# SEPTIN1 – Septin-1 in Homo sapiens

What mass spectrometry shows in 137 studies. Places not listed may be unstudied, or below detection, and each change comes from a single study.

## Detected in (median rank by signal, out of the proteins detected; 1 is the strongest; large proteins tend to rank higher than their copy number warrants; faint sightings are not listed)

• kidney cortex: no. 70 of 960 (1 study)
• CD8+ T cell clones: no. 160 of 2800 (1 study)
• naive T cells: no. 240 of 5400 (1 study)
• thymus: no. 180 of 3100 (1 study)
• memory T cells: no. 250 of 5500 (1 study)
• CD3+ T cells: no. 220 of 3100 (1 study)
• conventional CD4+ T cells: no. 220 of 3000 (1 study)
• peripheral blood leukemia cells: no. 310 of 5600 (3 studies, 260 to 390)
• umbilical cord blood: no. 210 of 2200 (1 study)
• peripheral blood AML blasts: no. 370 of 5500 (1 study)
• regulatory T cells: no. 300 of 3100 (1 study)
• induced regulatory T cells: no. 330 of 3500 (1 study)
• CD34+ bone marrow cells: no. 360 of 4100 (1 study)
• B cells: no. 310 of 2900 (3 studies, 29 to 510)
• CD4+CCR6+ T cells: no. 420 of 5000 (1 study)
• HPB-ALL cells: no. 340 of 3200 (1 study)
• SD-1 cells: no. 560 of 5700 (1 study)
• CD8+ T cells: no. 370 of 2400 (4 studies, 290 to 1400)
• chronic lymphocytic leukemia cells: no. 470 of 3800 (3 studies, 440 to 600)
• activated CD4+ T cells: no. 470 of 3400 (1 study)
• CD4+ T cells: no. 590 of 5200 (4 studies, 270 to 2600)
• ALL-SIL cells: no. 480 of 3300 (1 study)
• MOLT-16 cells: no. 510 of 3400 (1 study)
• LOUCY cells: no. 540 of 3600 (1 study)
• T cells: no. 550 of 3700 (7 studies, 150 to 1000)
• MOLT-4 cells: no. 710 of 5600 (2 studies, 620 to 800)
• gastric tumor tissue immune cells: no. 420 of 1600 (1 study)
• intermediate monocytes: no. 670 of 4100 (1 study)
• CCRF-CEM cells: no. 650 of 3600 (1 study)
• Jurkat cells: no. 770 of 5000 (18 studies, middle half 710 to 1100)
• PEER cells: no. 640 of 3400 (1 study)
• naive B cells: no. 500 of 1800 (1 study)
• JJN-3 cells: no. 1100 of 8400 (1 study)
• T-ALL cells: no. 820 of 4800 (2 studies, 94 to 1500)
• spleen: no. 700 of 3200 (1 study)
• MM.1S cells: no. 940 of 5400 (7 studies, 630 to 1200)
• peripheral blood mononuclear cells: no. 990 of 5900 (5 studies, 380 to 1100)
• RS4;11 cells: no. 980 of 5800 (1 study)
• CD8+ CAR-T cells: no. 1100 of 6400 (1 study)
• lymphoblastoid cells: no. 860 of 3600 (2 studies, 760 to 960)
• P12-ICHIKAWA cells: no. 860 of 3300 (1 study)
• HSB-2 cells: no. 860 of 3300 (1 study)
• SUP-T1 cells: no. 800 of 2700 (2 studies, 610 to 990)
• RC-K8 cells: no. 1500 of 7800 (1 study)
• mobilized peripheral blood CD34+ cells: no. 1600 of 8300 (1 study)
• tonsil: no. 1100 of 3600 (2 studies, 640 to 1500)
• OCI-Ly1 cells: no. 1600 of 7900 (1 study)
• CD4+ CAR-T cells: no. 1300 of 5100 (1 study)
• jejunal enteroids: no. 1600 of 6700 (1 study)
• jejunal enterocytes: no. 1500 of 6200 (1 study)
• HMy2.C1R cells: no. 1800 of 7700 (1 study)
• Burkitt lymphoma tumor: no. 1500 of 4900 (1 study)
• Ramos cells: no. 1400 of 4500 (5 studies, 1200 to 2500)
• JeKo-1 cells: no. 1700 of 5500 (1 study)
• melanoma: no. 2000 of 7300 (1 study)
• B-ALL cells: no. 1000 of 1800 (1 study)
• gastric tumor stroma: no. 1000 of 1500 (1 study)
• pleura: no. 2000 of 5500 (1 study)
• bone marrow plasma cells: no. 2100 of 5900 (1 study)
• SEM cells: no. 2500 of 8100 (1 study)
• liver metastasis: no. 2300 of 7000 (1 study)
• jejunal mucosa: no. 2300 of 6400 (1 study)
• lymphoma cell lines: no. 2700 of 9100 (1 study)
• CD34+ hematopoietic stem/progenitor cells: no. 2400 of 7000 (1 study)
• AML blasts: no. 2200 of 5800 (2 studies, 300 to 4100)
• SET-2 cells: no. 2500 of 5900 (1 study)
• vertebra bone marrow: no. 2600 of 5400 (1 study)
• ileum: no. 2200 of 3500 (1 study)
• head and neck squamous cell carcinoma tumor: no. 3600 of 9200 (1 study)
• OCI-AML2 cells: no. 3000 of 6100 (1 study)
• Kasumi-1 cells: no. 3000 of 5900 (1 study)
• colon: no. 2700 of 4800 (3 studies, 1800 to 3800)
• liver: no. 2700 of 4700 (3 studies, 1600 to 3200)
• U937 cells: no. 3200 of 6400 (1 study)
• peripheral blood leukocytes: no. 2600 of 4100 (1 study)
• leukemic stem/progenitor cells: no. 3700 of 7800 (1 study)
• lung: no. 3900 of 8800 (3 studies, 3300 to 3900)
• vertebra: no. 3100 of 5700 (1 study)
• pelvis bone marrow: no. 3200 of 5500 (1 study)
• colorectal tumor: no. 4700 of 10000 (1 study)
• lung tumor: no. 3900 of 6600 (3 studies, 2700 to 4400)
• pelvis: no. 3500 of 5400 (1 study)
• pancreatic tumor: no. 4400 of 8200 (2 studies, 4300 to 4600)
• transplanted colon organoids: no. 4200 of 6700 (1 study)
• KBM-7 cells: no. 4600 of 7500 (1 study)
• LP-1 cells: no. 4800 of 8100 (1 study)
• ovarian tumor: no. 4600 of 7300 (1 study)
• TT cells: no. 4800 of 8100 (1 study)
• SK-N-BE(2) cells: no. 5100 of 7600 (1 study)
• NCI-H929 cells: no. 5700 of 8500 (1 study)

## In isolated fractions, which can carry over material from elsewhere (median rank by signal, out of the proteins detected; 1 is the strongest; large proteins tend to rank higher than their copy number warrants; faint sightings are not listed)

• SU-DHL-5 cells, chromatin: no. 26 of 3400 (1 study)
• circulating angiogenic cells, culture medium: no. 31 of 1100 (1 study)
• apoptotic bodies, extracellular vesicles: no. 93 of 2200 (1 study)
• KE-37 cells, centrosomes: no. 130 of 3000 (1 study)
• Jurkat cells, extracellular vesicles: no. 340 of 4600 (1 study)
• primary NK cells, extracellular vesicles: no. 330 of 1700 (1 study)
• KOPN-8 cells, cell surface: no. 610 of 2100 (1 study)
• BEL-1 cells, cell surface: no. 670 of 2300 (1 study)

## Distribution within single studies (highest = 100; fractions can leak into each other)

• KOPN-8 cells cell surface 100, BEL-1 cells cell surface 69, EBV B lymphoblastoid cells cell surface 28, REH cells cell surface 15, down to RS4;11 cells cell surface 14
• SD-1 cells 100, RS4;11 cells 52, SET-2 cells 28, OCI-AML2 cells 22, down to MM1 cells 1
• TALL-104 cells 100, HPB-ALL cells 91, COG-LL-317 cells 82, CCRF-CEM cells 69, down to SUP-B15 cells 19
• Jurkat cells 100, CAL-33 cells 18, HEK293T cells 13, SK-N-AS cells 11
• Jurkat cells 100

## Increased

• sodium butyrate (0.5 mM, 5 days) vs undifferentiated [human HL-60 clone 15 cells]: 3× (n=4)
• sodium butyrate plus IL-5 (5 days) vs undifferentiated [human HL-60 clone 15 cells]: 2.5× (n=4)
• lymphocyte-rich hepatocellular carcinoma vs adjacent normal tissue [formalin-fixed paraffin-embedded liver tissue from patients with hepatocellular carcinoma]: 3.5× (n=13)
• hepatocellular carcinoma tumor vs adjacent non-tumorous liver [immune cell-depleted cell pellets (tumor, hepatocyte and stromal cells) from liver tissue of patients with hepatocellular carcinoma]: 1.9× (n=29)
• LPS (4 h) vs untreated [human monocyte-derived dendritic cells differentiated in culture from blood monocytes]: 1.6× (n=5)
• Sertoli cell only syndrome vs obstructive azoospermia with normal spermatogenesis [formalin-fixed paraffin-embedded testis biopsies from men with azoospermia]: 15× (n=9)
• type B3 thymoma vs type A thymoma [human thymus tissue]: 4× (n=5)
• DON vs untreated [human U937 promonocytic cells]: 1.3× (n=3)
• DON plus prostratin vs untreated [human U937 promonocytic cells]: 1.5× (n=3)
• reconditioning with whole blood vs decellularized [tissue-engineered human veins]: 1.4× (n=15)

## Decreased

• EBV infection (2 days) vs uninfected [primary B cells isolated from human peripheral blood and cultured]: 1.4× (n=3)
• EBV infection (4 days) vs uninfected [primary B cells isolated from human peripheral blood and cultured]: 2.2× (n=3)
• EBV infection (7 days) vs uninfected [primary B cells isolated from human peripheral blood and cultured]: 2× (n=3)
• EBV infection (14 days) vs uninfected [primary B cells isolated from human peripheral blood and cultured]: 1.9× (n=3)
• EBV infection (28 days) vs uninfected [primary B cells isolated from human peripheral blood and cultured]: 2.1× (n=3)
• 24 h after induction vs uninduced, both DMSO vehicle [chromatin fraction of human BLaER1 cells]: 2.9× (n=3)
• venetoclax-azacitidine resistant subline vs parental [human HL-60 acute myeloid leukemia cells]: 2.1× (n=4)
• DOT1L inhibitor plus EZH2 inhibitor vs DMSO [human OCI-Ly18 diffuse large B cell lymphoma cells]: 1.7× (n=4)
• chronic vs acute stimulation at day 6 [in vitro stimulated primary human T cells]: 2.1× (n=3)
• chronic vs acute stimulation at day 8 [in vitro stimulated primary human T cells]: 2.5× (n=3)

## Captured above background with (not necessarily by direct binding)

• CXXC1 pull-down vs IgG control [anti-IgG, anti-CXXC1 and anti-SETD1 immunoprecipitations from human multiple myeloma cells]: quantified only in CXXC1 IP (n=4)

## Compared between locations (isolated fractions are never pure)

• nucleus vs cytosol, resting cells [Homo sapiens CD4+ T cells]: 3.6× lower (n=3)
• membrane/organelle fraction vs cytosol, resting cells [Homo sapiens CD4+ T cells]: 3× lower (n=3)
• monocytes vs CD8+ T cells [Homo sapiens]: quantified only in CD8 T cells (n=4)
• RS4;11 B-ALL cells vs EBV B lymphoblastoid cells [Homo sapiens cell surface]: 2.1× lower (n=3)

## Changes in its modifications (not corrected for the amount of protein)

• S211 phosphorylation (Q8WYJ6): activation for 6 h vs unstimulated [human Jurkat T cells]: 2.8× lower (n=3)
• S211 phosphorylation (Q8WYJ6): activation for 18 h vs unstimulated [human Jurkat T cells]: 1.6× lower (n=3)
• S211 phosphorylation (Q8WYJ6): z-VAD-FMK added to carfilzomib vs carfilzomib alone [human MM.1S multiple myeloma cells]: 1.7× lower (n=3)
• S320 phosphorylation (Q8WYJ6): 30 min anti-IgM stimulation vs unstimulated, both with DMSO solvent [human BL-2 Burkitt lymphoma cells]: 1.7× higher (n=2)
• S320 phosphorylation (Q8WYJ6): prostaglandin E2 vs untreated [human primary CD8+ T cells]: 71× higher (n=5)
• T322 phosphorylation (Q8WYJ6): 30 min anti-IgM stimulation vs unstimulated, both with DMSO solvent [human BL-2 Burkitt lymphoma cells]: 1.5× higher (n=2)